# Candida albicans Pyrimidine-specific carbamoyl phosphate synthase-aspartate carbamoyl transferase (URA2)

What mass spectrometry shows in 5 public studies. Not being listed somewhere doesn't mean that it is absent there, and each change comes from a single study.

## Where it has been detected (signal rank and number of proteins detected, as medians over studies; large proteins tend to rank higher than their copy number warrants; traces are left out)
- cultured cells [no. 130 of 3600 (3 studies, 58 to 300)]
- bone marrow-derived macrophages (Mus musculus with Candida albicans) [no. 560 of 9300 (1 study)]

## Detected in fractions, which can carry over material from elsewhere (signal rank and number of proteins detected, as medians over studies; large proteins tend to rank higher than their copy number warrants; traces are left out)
- cultured cells, mitochondria [no. 43 of 2000 (1 study)]